Rat angiotumoroids versus microvascular fragment spheroids: protein changes [1-321 of 1284]

Angiotumoroids combine primary rat breast tumor cells with microvascular fragments isolated from abdominal fat. Here they are compared with spheroids made of fragments alone, which contain four times as many fragments. Both were grown for five days in low-attachment culture, so differences reflect both the added tumor cells and the smaller vascular share.

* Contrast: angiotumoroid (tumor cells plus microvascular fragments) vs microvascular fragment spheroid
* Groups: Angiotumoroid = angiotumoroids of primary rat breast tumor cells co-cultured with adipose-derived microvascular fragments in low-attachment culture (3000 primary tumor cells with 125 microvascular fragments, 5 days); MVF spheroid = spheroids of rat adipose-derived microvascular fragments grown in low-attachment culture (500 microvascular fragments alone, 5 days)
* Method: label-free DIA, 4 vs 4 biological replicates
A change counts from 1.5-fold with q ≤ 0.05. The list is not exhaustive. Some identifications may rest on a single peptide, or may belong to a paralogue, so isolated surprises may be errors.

Of 4770 proteins tested, 573 were higher and 711 lower in “Angiotumoroid” than in “MVF spheroid”.

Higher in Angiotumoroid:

| Gene | Name | Fold |
| --- | --- | --- |
| Serpinb3a | Serpin family B member 3A | 33× |
| Mgst2 | Microsomal glutathione S-transferase 2 | 12× |
| LOC102552940 | Small proline-rich protein 2H-like | 11× |
| Col8a1 | Collagen type VIII alpha 1 chain | 9.4× |
| Ptgs2 | Prostaglandin G/H synthase 2 | 7.2× |
| Ccn3 | CCN family member 3 | 6.7× |
| Tfrc | Transferrin receptor protein 1 | 6.6× |
| Ireb2 | Iron-responsive element-binding protein 2 | 6.4× |
| Rbp2 | Retinol-binding protein 2 | 6.4× |
| S100a5 | Protein S100-A5 | 6.3× |
| Akr1b1 | Aldo-keto reductase family 1 member B1 | 6.2× |
| Slc4a7 | Sodium bicarbonate cotransporter 3 | 5.3× |
| Tpd52 | Tumor protein D52 | 5.2× |
| Msmo1 | Methylsterol monooxygenase 1 | 5.1× |
| Hmga1 | High mobility group protein HMG-I/HMG-Y | 5.1× |
| S100a4 | Protein S100-A4 | 4.9× |
| Slc7a2 | Cationic amino acid transporter 2 | 4.9× |
| Igf2bp2 | Insulin-like growth factor 2 mRNA binding protein 2 | 4.8× |
| Nceh1 | Neutral cholesterol ester hydrolase 1 | 4.6× |
| Csf3 | Granulocyte colony-stimulating factor | 4.5× |
| Enah | ENAH, actin regulator | 4.2× |
| Mthfd2l | Bifunctional methylenetetrahydrofolate dehydrogenase/cyclohydrolase 2, mitochondrial | 4.1× |
| Slc7a11 | Solute carrier family 7 member 11 | 4× |
| Hsd17b7 | 3-keto-steroid reductase/17-beta-hydroxysteroid dehydrogenase 7 | 3.9× |
| Atp6ap2 | Renin receptor | 3.9× |
| Ada | Adenosine deaminase | 3.9× |
| Acot13 | Acyl-CoA thioesterase 13 | 3.7× |
| Nadk2 | NAD kinase 2, mitochondrial | 3.6× |
| Map1b | Microtubule-associated protein 1B | 3.6× |
| Atp1b1 | Sodium/potassium-transporting ATPase subunit beta-1 | 3.5× |
| Sord | Sorbitol dehydrogenase | 3.5× |
| Wnt5a | Protein Wnt-5a | 3.3× |
| Itpr3 | Inositol 1,4,5-trisphosphate-gated calcium channel ITPR3 | 3.3× |
| Pycr1 | Pyrroline-5-carboxylate reductase | 3.3× |
| Ier3 | Immediate early response 3 | 3.2× |
| Dhps | Deoxyhypusine synthase | 3.2× |
| Cxcl2 | C-X-C motif chemokine 2 | 3.2× |
| Mmab | Metabolism of cobalamin associated B | 3.2× |
| Tnfaip8 | TNF alpha induced protein 8 | 3.2× |
| Rab33b | RAB33B, member RAS oncogene family | 3.2× |
| Rhoq | Rho-related GTP-binding protein RhoQ | 3.2× |
| ENSRNOG00000069381 | 60S ribosomal protein L21 | 3.1× |
| Mcub | Calcium uniporter regulatory subunit MCUb | 3.1× |
| Mgat5 | Alpha-1,6-mannosylglycoprotein 6-beta-N-acetylglucosaminyltransferase A | 3.1× |
| Itga3 | Integrin alpha 3 variant A | 3× |
| Aldh5a1 | Succinate-semialdehyde dehydrogenase, mitochondrial | 2.9× |
| Rasa1 | Ras GTPase-activating protein 1 | 2.9× |
| Thbd | Thrombomodulin | 2.9× |
| Trpv2 | Transient receptor potential cation channel subfamily V member 2 | 2.9× |
| Akr1b10 | Aldo-keto reductase family 1, member B8 | 2.9× |
| Acot7 | Cytosolic acyl coenzyme A thioester hydrolase | 2.8× |
| Itga2 | Integrin subunit alpha 2 | 2.8× |
| Bid | BH3-interacting domain death agonist | 2.8× |
| AC094647.1 | Similar to Aldo-keto reductase family 1, member B8 | 2.8× |
| Apaf1 | Apoptotic protease-activating factor 1 | 2.7× |
| Fdps | Farnesyl pyrophosphate synthase | 2.7× |
| Oat | Ornithine aminotransferase, mitochondrial | 2.7× |
| Nmes1 | Normal mucosa of esophagus-specific gene 1 protein | 2.7× |
| Pycr2 | Pyrroline-5-carboxylate reductase 2 | 2.7× |
| Gbe1 | 1,4-alpha-glucan branching enzyme | 2.7× |
| Cyp4b1 | Cytochrome P450 4B1 | 2.7× |
| Tmem230 | Transmembrane protein 230 | 2.6× |
| Trim47 | Tripartite motif-containing 47 | 2.6× |
| Pnpt1 | polyribonucleotide nucleotidyltransferase | 2.6× |
| Dhrsx | Dehydrogenase/reductase X-linked | 2.6× |
| Ghdc | GH3 domain containing | 2.6× |
| Tmem30a | Cell cycle control protein 50A | 2.6× |
| Dph5 | diphthine methyl ester synthase | 2.6× |
| Abhd1 | Protein ABHD1 | 2.6× |
| Mmp13 | Collagenase 3 | 2.6× |
| S100a10 | Protein S100-A10 | 2.5× |
| Bmp2 | Bone morphogenetic protein 2 | 2.5× |
| Epha2 | receptor protein-tyrosine kinase | 2.5× |
| Ass1 | Argininosuccinate synthase | 2.5× |
| Cdkn2b | Cyclin-dependent kinase 4 inhibitor B | 2.5× |
| Gstk1 | Glutathione S-transferase kappa 1 | 2.5× |
| Arl10 | ADP-ribosylation factor like GTPase 10 | 2.5× |
| Srpk1 | SRSF protein kinase 1 | 2.5× |
| Gcsh | Glycine cleavage system H protein, mitochondrial | 2.5× |
| Sgpl1 | Sphingosine-1-phosphate lyase 1 | 2.5× |
| Lss | Lanosterol synthase | 2.5× |
| Bckdk | Branched-chain alpha-ketoacid dehydrogenase kinase | 2.5× |
| Glo1 | Lactoylglutathione lyase | 2.5× |
| Cmc4 | Uncharacterized protein | 2.4× |
| Slc2a1 | Solute carrier family 2, facilitated glucose transporter member 1 | 2.4× |
| Ggt1 | Glutathione hydrolase 1 proenzyme | 2.4× |
| Fdxr | NADPH:adrenodoxin oxidoreductase, mitochondrial | 2.4× |
| Ebag9 | Receptor-binding cancer antigen expressed on SiSo cells | 2.4× |
| LOC680512 | 60S ribosomal protein L38 | 2.4× |
| Cxcl3 | C-X-C motif chemokine 3 | 2.4× |
| Fasn | Fatty acid synthase | 2.4× |
| Parp1 | Poly [ADP-ribose] polymerase 1 | 2.4× |
| Hm13 | Histocompatibility minor 13 | 2.4× |
| Pfn2 | Profilin-2 | 2.4× |
| Niban1 | Protein Niban 1 | 2.4× |
| Sec14l2 | SEC14-like protein 2 | 2.4× |

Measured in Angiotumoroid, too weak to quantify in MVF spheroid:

| Gene | Protein name | Replicates detected |
| --- | --- | --- |
| Stfa2l1 | Stefin A2-like 1 | 4/4 |
| Crabp1 | Cellular retinoic acid-binding protein 1 | 4/4 |
| Myl10 | Myosin light chain 10 | 4/4 |
| Atp8a1 | Phospholipid-transporting ATPase | 4/4 |
| S100g | Protein S100-G | 4/4 |
| Mmd | Monocyte to macrophage differentiation factor | 4/4 |
| Hmga2 | High mobility group AT-hook 2 | 4/4 |
| Nat8l | N-acetylaspartate synthetase | 4/4 |
| Igf2bp1 | Insulin-like growth factor 2 mRNA-binding protein 1 | 4/4 |
| Abcb1 | ATP-dependent translocase ABCB1 | 4/4 |
| Mmp10 | Stromelysin-2 | 4/4 |
| Itga8 | Integrin subunit alpha 8 | 4/4 |
| Nt5dc2 | 5'-nucleotidase domain-containing protein 2 | 4/4 |
| Bcl2l11 | Bcl-2-like protein 11 | 4/4 |
| Ccdc126 | Coiled-coil domain containing 126 | 4/4 |
| Flot1 | Flotillin-1 | 4/4 |
| Arhgap22 | Rho GTPase activating protein 22 | 4/4 |
| Pcdh7 | Protocadherin 7 | 4/4 |
| Dnaja4 | DnaJ (Hsp40) homolog, subfamily A, member 4 | 4/4 |
| Arl2bp | ADP-ribosylation factor-like protein 2-binding protein | 4/4 |
| Rab27b | Ras-related protein Rab-27B | 4/4 |
| Hopx | Homeodomain-only protein | 4/4 |
| Taco1 | Translational activator of cytochrome c oxidase 1 | 4/4 |
| Abcb4 | Phosphatidylcholine translocator ABCB4 | 4/4 |
| Csf2 | Granulocyte-macrophage colony-stimulating factor | 4/4 |
| Trim59 | Tripartite motif-containing 59 | 4/4 |
| Slc41a3 | Solute carrier family 41 member 3 | 4/4 |
| Sardh | Sarcosine dehydrogenase, mitochondrial | 4/4 |
| Il23a | Interleukin-23 subunit alpha | 4/4 |
| Slc20a1 | Sodium-dependent phosphate transporter 1 | 4/4 |
| Arfip2 | Arfaptin-2 | 4/4 |
| Ggta1 | N-acetyllactosaminide alpha-1,3-galactosyltransferase | 4/4 |
| Trappc10 | Trafficking protein particle complex subunit 10 | 4/4 |

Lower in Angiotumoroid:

| Gene name | Description | Fold |
| --- | --- | --- |
| Thbs2 | Thrombospondin 2 | 19× |
| Lpl | Lipoprotein lipase | 16× |
| Dpep1 | Dipeptidase 1 | 13× |
| Ccn1 | CCN family member 1 | 13× |
| Apoe | Apolipoprotein E | 12× |
| Cd163 | CD163 molecule | 12× |
| RT1-Bb | Rano class II histocompatibility antigen, B-1 beta chain | 11× |
| Cavin2 | Caveolae-associated protein 2 | 11× |
| Mcam | Cell surface glycoprotein MUC18 | 10× |
| Vcan | Versican core protein | 10× |
| RT1-Db1 | Rano class II histocompatibility antigen, D-1 beta chain | 9.7× |
| Cxcl13 | C-X-C motif chemokine ligand 13 | 9.3× |
| Ces1d | Carboxylesterase 1D | 9.2× |
| Gpm6b | Neuronal membrane glycoprotein M6-b | 8.9× |
| Mrc1 | Mannose receptor, C type 1 | 8.7× |
| Cavin3 | Caveolae-associated protein 3 | 7.9× |
| Coro1a | Coronin-1A | 7.9× |
| Podxl | Podocalyxin | 7.7× |
| Cd200 | OX-2 membrane glycoprotein | 7.7× |
| Cd34 | CD34 molecule | 7.5× |
| Cavin1 | Caveolae-associated protein 1 | 7.4× |
| Ctss | Cathepsin S | 7.4× |
| Pecam1 | Platelet endothelial cell adhesion molecule | 7.3× |
| Mt-co2 | Cytochrome c oxidase subunit 2 | 7.2× |
| Ca4 | Carbonic anhydrase 4 | 7.2× |
| RT1-Da | Histocompatibility 2, class II antigen E alpha | 7.1× |
| Adamts1 | A disintegrin and metalloproteinase with thrombospondin motifs 1 | 7.1× |
| Aoc3 | Amine oxidase [copper-containing] 3 | 7.1× |
| Ggt5 | Glutathione hydrolase 5 proenzyme | 7× |
| Enpp1 | Ectonucleotide pyrophosphatase/phosphodiesterase family member 1 | 6.6× |
| Phyhd1 | Phytanoyl-CoA dioxygenase domain-containing protein 1 | 6.6× |
| S100b | Protein S100-B | 6.5× |
| Emilin1 | Elastin microfibril interfacer 1 | 6.4× |
| Cpxm1 | Carboxypeptidase X (M14 family), member 1 | 6.2× |
| Adipoq | Adiponectin d | 6.2× |
| Igg-2a | Ig gamma-2A chain C region | 6.1× |
| Ly6c | Ly6-C antigen | 6× |
| Cd36 | Platelet glycoprotein 4 | 5.9× |
| Fst | Follistatin | 5.9× |
| Cdh13 | Cadherin 13 | 5.9× |
| Entpd1 | Ectonucleoside triphosphate diphosphohydrolase 1 | 5.9× |
| Ftl1 | Ferritin light chain 1 | 5.9× |
| Serpine1 | Plasminogen activator inhibitor 1 | 5.8× |
| Nt5e | 5'-nucleotidase | 5.8× |
| Itga7 | Integrin alpha-7 | 5.8× |
| Lcp1 | Lymphocyte cytosolic protein 1 | 5.7× |
| Cox6c2 | Cytochrome c oxidase subunit 6C-2 | 5.6× |
| LOC102549852 | Ferritin light chain 1-like | 5.5× |
| Sdhb | Succinate dehydrogenase [ubiquinone] iron-sulfur subunit, mitochondrial | 5.5× |
| Anxa3 | Annexin A3 | 5.4× |
| Esam | Endothelial cell-selective adhesion molecule | 5.4× |
| Tspan8 | Tetraspanin | 5.4× |
| Itgb2 | Integrin beta | 5.3× |
| Icam2 | Intercellular adhesion molecule 2 | 5.3× |
| Sulf1 | Extracellular sulfatase Sulf-1 | 5.3× |
| Cd59 | CD59 glycoprotein | 5.2× |
| F11r | Junctional adhesion molecule A | 5.2× |
| Ceacam1 | Cell adhesion molecule CEACAM1 | 5.2× |
| Igfbp7 | Insulin-like growth factor binding protein 7 | 5.2× |
| Enpp3 | Ectonucleotide pyrophosphatase/phosphodiesterase family member 3 | 5.1× |
| LOC688542 | Carboxylic ester hydrolase | 5.1× |
| Cd38 | ADP-ribosyl cyclase/cyclic ADP-ribose hydrolase 1 | 5× |
| Med23 | Mediator of RNA polymerase II transcription subunit 23 | 5× |
| Susd2 | Sushi domain containing 2 | 5× |
| Rtn1 | Reticulon-1 | 4.9× |
| Fth1 | Ferritin heavy chain | 4.9× |
| Itga1 | Integrin alpha-1 | 4.9× |
| Ca3 | Carbonic anhydrase 3 | 4.9× |
| Scarb1 | Scavenger receptor class B member 1 | 4.9× |
| Trarg1 | Trafficking regulator of GLUT4 1 | 4.8× |
| Flrt2 | Leucine-rich repeat transmembrane protein FLRT2 | 4.7× |
| Cox5b | Cytochrome c oxidase subunit 5B, mitochondrial | 4.7× |
| ifitm3 | Interferon-induced transmembrane protein 3 | 4.7× |
| Cd48 | CD48 antigen | 4.7× |
| Marcks | Myristoylated alanine-rich C-kinase substrate | 4.6× |
| Cd300lg | Cd300 molecule-like family member G | 4.6× |
| Anpep | Aminopeptidase N | 4.6× |
| Ifi47 | Interferon gamma inducible protein 47 | 4.5× |
| Etfdh | Electron transfer flavoprotein-ubiquinone oxidoreductase, mitochondrial | 4.5× |
| Il1r1 | Interleukin-1 receptor type 1 | 4.5× |
| Slc44a2 | Choline transporter-like protein 2 | 4.4× |
| Stom | Stomatin | 4.4× |
| Itga6 | Integrin subunit alpha 6 | 4.4× |
| Egfr | Receptor protein-tyrosine kinase | 4.3× |
| Ntn1 | Netrin-1 | 4.3× |
| Ctsh | Pro-cathepsin H | 4.3× |
| Acadsb | Short/branched chain specific acyl-CoA dehydrogenase, mitochondrial | 4.3× |
| Col4a3 | Collagen type IV alpha 3 chain | 4.2× |
| Slc28a2 | Sodium/nucleoside cotransporter 2 | 4.2× |
| RGD1563818 | Antileukoproteinase-like 3 | 4.2× |
| Dpp4 | Dipeptidyl peptidase 4 | 4.2× |
| Fabp4 | Fatty acid-binding protein, adipocyte | 4.1× |
| Cox7a2 | Cytochrome c oxidase subunit 7A2, mitochondrial | 4.1× |
| Plpp1 | Phospholipid phosphatase 1 | 4× |
| Epb41l1 | Band 4.1-like protein 1 | 4× |
| Itgb3 | Integrin beta-3 | 4× |

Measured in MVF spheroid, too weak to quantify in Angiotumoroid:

| Gene | Protein | Replicates detected |
| --- | --- | --- |
| Sod3 | Extracellular superoxide dismutase [Cu-Zn] | 4/4 |
| Ugt2b1/Ugt2b7 | UDP-glucuronosyltransferase 2B1 | 4/4 |
| Il33 | Interleukin-33 | 4/4 |
| Clec10a | C-type lectin domain family 10 member A | 4/4 |
| Tnc | Tenascin C | 4/4 |
| Tnfaip6 | TNF alpha induced protein 6 | 4/4 |
| Lrrc58 | Leucine rich repeat containing 58 | 4/4 |
| Lgals9 | Galectin-9 | 4/4 |
| RT1-DMa | RT1 class II, locus DMa | 4/4 |
| Cygb | Cytoglobin | 4/4 |
| Crlf1 | Cytokine receptor-like factor 1 | 4/4 |
| Gpm6a | Neuronal membrane glycoprotein M6-a | 4/4 |
| Nr4a1 | Nuclear receptor subfamily 4 group A member 1 | 4/4 |
| Inhba | Inhibin beta A chain | 4/4 |
| Ndufb7 | NADH dehydrogenase [ubiquinone] 1 beta subcomplex subunit 7 | 4/4 |
| Emilin2 | Elastin microfibril interfacer 2 | 4/4 |
| Fth1-ps5 | Ferritin | 4/4 |
| Slit3 | Slit homolog 3 protein | 4/4 |
| Sfrp1 | Secreted frizzled-related protein 1 | 4/4 |
| Lmcd1 | LIM and cysteine-rich domains 1 | 4/4 |
| Ptx3 | Pentraxin 3 | 4/4 |
| Folr2 | Folate receptor beta | 4/4 |
| Fech | Ferrochelatase | 4/4 |
| Pdlim4 | PDZ and LIM domain protein 4 | 4/4 |
| Tfpi | Tissue factor pathway inhibitor | 4/4 |
| Alox5ap | Arachidonate 5-lipoxygenase-activating protein | 4/4 |
| Man1a1 | alpha-1,2-Mannosidase | 4/4 |
| Lgals5 | Galectin-5 | 4/4 |
| Angptl4 | Angiopoietin-related protein 4 | 4/4 |
| Igh-1a | Ig gamma-2B chain C region | 4/4 |
| Cxadr | Coxsackievirus and adenovirus receptor homolog | 4/4 |
| RT1-DMb | Hla-dmb protein | 4/4 |
| Ido1 | Indoleamine 2,3-dioxygenase 1 | 4/4 |
| Ptk7 | Protein tyrosine kinase 7 | 4/4 |
| Elp3 | Elongator complex protein 3 | 4/4 |
| Fcgr2 | Low affinity immunoglobulin gamma Fc region receptor II | 4/4 |
| Cdh5 | Cadherin 5 | 4/4 |
| Anapc7 | Anaphase promoting complex subunit 7 | 4/4 |
| Sort1 | Sortilin | 4/4 |
| Acy3 | N-acyl-aromatic-L-amino acid amidohydrolase (carboxylate-forming) | 4/4 |
| Siglec1 | Sialic acid binding Ig like lectin 1 | 4/4 |
| Abca8a | ATP-binding cassette, subfamily A (ABC1), member 8a | 4/4 |
| Jam2 | Junctional adhesion molecule 2 | 4/4 |
| Slc2a4 | Solute carrier family 2, facilitated glucose transporter member 4 | 4/4 |
| Tspan13 | Tetraspanin-13 | 4/4 |
| Map1 | T-kininogen 1 | 4/4 |
| Fcn1 | Ficolin-1 | 4/4 |
| Ecscr | Endothelial cell surface expressed chemotaxis and apoptosis regulator | 4/4 |
| Tst | Thiosulfate sulfurtransferase | 4/4 |
| Chchd10 | Coiled-coil-helix-coiled-coil-helix domain containing 10 | 4/4 |
| Bche | Carboxylic ester hydrolase | 4/4 |
| Coq8b | Atypical kinase COQ8B, mitochondrial | 4/4 |
| Ndufs8 | NADH dehydrogenase [ubiquinone] iron-sulfur protein 8, mitochondrial | 4/4 |
| Ppat | Amidophosphoribosyltransferase | 4/4 |
| Sirpa | Tyrosine-protein phosphatase non-receptor type substrate 1 | 4/4 |
| Pltp | Phospholipid transfer protein | 4/4 |
| Ace | Angiotensin-converting enzyme | 4/4 |
| Fap | Fibroblast activation protein, alpha | 4/4 |
| Csad | Cysteine sulfinic acid decarboxylase | 4/4 |
| Fut11 | GDP-fucose protein O-fucosyltransferase 4 | 4/4 |
| Rhbg | Ammonium transporter Rh type B | 4/4 |
| Dpt | Dermatopontin | 4/4 |
| Prkg1 | cGMP-dependent protein kinase | 4/4 |
| LOC103690609 | NADH dehydrogenase [ubiquinone] 1 beta subcomplex subunit 3 | 4/4 |
| Msr1 | Macrophage scavenger receptor 1 | 4/4 |
| Mug1 | Murinoglobulin-1 | 4/4 |
| Plekhm2 | Pleckstrin homology and RUN domain containing M2 | 4/4 |
| Cd274 | CD274 molecule | 4/4 |
| Prelp | Prolargin | 4/4 |
| Alkbh6 | AlkB homolog 6 | 4/4 |
| Prex1 | Phosphatidylinositol-3,4,5-trisphosphate-dependent Rac exchange factor 1 | 4/4 |
| Cemip | hyaluronoglucosaminidase | 4/4 |
| Cybb | Cytochrome b-245, beta polypeptide | 4/4 |
| ENSRNOG00000062682 | Ig-like domain-containing protein | 4/4 |
| Itgax | Integrin subunit alpha X | 4/4 |
| Tbc1d2b | TBC1 domain family, member 2B | 4/4 |
| Nfib | Nuclear factor 1 | 4/4 |
| Rbms3 | RNA binding motif, single stranded interacting protein 3 | 4/4 |
| Ogfod3 | 2-oxoglutarate and iron-dependent oxygenase domain-containing protein 3 | 4/4 |
| Fxyd1 | Phospholemman | 4/4 |
| Nherf2 | Na(+)/H(+) exchange regulatory cofactor NHE-RF2 | 4/4 |
| Bmper | BMP-binding endothelial regulator | 4/4 |
| Hyal2 | Hyaluronidase-2 | 4/4 |
| Coq8a | Atypical kinase COQ8A, mitochondrial | 4/4 |
| C13h2orf76 | Similar to chromosome 2 open reading frame 76 | 4/4 |
| Tspan2 | Tetraspanin-2 | 4/4 |
| Nrp1 | Neuropilin-1 | 4/4 |
| Nid1 | Nidogen-1 | 4/4 |
| Parn | Poly(A)-specific ribonuclease PARN | 4/4 |
| ENSRNOG00000064589 | Ig-like domain-containing protein | 4/4 |
| Clec14a | C-type lectin domain containing 14A | 4/4 |
| Osmr | Oncostatin-M-specific receptor subunit beta | 4/4 |
| Cpt1b | Carnitine O-palmitoyltransferase 1, muscle isoform | 4/4 |
| Gzmb | Granzyme B | 4/4 |
| Gnl3 | Guanine nucleotide-binding protein-like 3 | 4/4 |
| Stk4 | non-specific serine/threonine protein kinase | 4/4 |

Endothelial markers (PECAM1, CD34, podocalyxin, MCAM, caveolae proteins) and perivascular macrophage markers (CD163, mannose receptor, MHC class II chains) are lower in angiotumoroids, consistent with a smaller share of vascular material. Tumor-associated proteins such as SERPINB3A, S100-A4, HMGA1, HMGA2 and the IGF2 mRNA-binding proteins are higher. The drug efflux pump ABCB1 (P-glycoprotein) is detected in angiotumoroids but not in microvascular fragment spheroids.